Title: Serine/threonine kinase 4 (STK4), Chlorocebus sabaeus [A0A0D9RP63]

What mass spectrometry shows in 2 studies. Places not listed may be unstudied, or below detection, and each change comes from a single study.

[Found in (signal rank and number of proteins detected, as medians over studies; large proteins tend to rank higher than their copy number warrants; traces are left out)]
- Vero E6 cells  no. 2900 of 6100 (1 study)
- Vero E6 cells (Chlorocebus sabaeus with Severe acute respiratory syndrome coronavirus 2)  no. 2900 of 6100 (1 study)
- COS-7 cells  no. 4100 of 7900 (1 study)